At3g48140 (thale cress) hypothetical protein, Arabidopsis thaliana [AT3G48140]

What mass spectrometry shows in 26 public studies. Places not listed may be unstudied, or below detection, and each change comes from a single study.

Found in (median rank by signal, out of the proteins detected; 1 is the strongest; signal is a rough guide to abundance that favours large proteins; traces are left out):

rosette	no. 830 of 4600 (2 studies, 770 to 890)
cell suspension culture	no. 890 of 4800 (1 study)
root	no. 1500 of 7100 (4 studies, 1200 to 2600)
seedling	no. 1400 of 5000 (5 studies, 1100 to 2800)
whole plant	no. 1400 of 4600 (3 studies, 1100 to 3100)
shoot	no. 1800 of 6000 (3 studies, 1300 to 2100)
cultured cells	no. 1600 of 3500 (3 studies, 280 to 2200)
leaf	no. 1500 of 3000 (5 studies, 1200 to 1800)

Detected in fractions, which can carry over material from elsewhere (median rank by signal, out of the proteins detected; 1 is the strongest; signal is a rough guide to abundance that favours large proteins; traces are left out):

root, plasma membrane	no. 340 of 4800 (1 study)
leaf, membranes	no. 560 of 2600 (1 study)

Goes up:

nitrogen starvation vs control with nitrogen, in atg5 knockout [Arabidopsis thaliana plants]: 2.1x (n=4)
nitrogen starvation vs control with nitrogen, in atg7 knockout [Arabidopsis thaliana plants]: 2.5x (n=4)

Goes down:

carbon starvation vs control with carbon, in atg5 knockout [Arabidopsis thaliana plants]: 1.6x (n=4)

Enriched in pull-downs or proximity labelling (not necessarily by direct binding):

SWI3D-YFP pull-down vs YFP-only control [anti-GFP pull-downs from three-week-old Arabidopsis thaliana plants]: quantified only in SWI3D bait (n=3)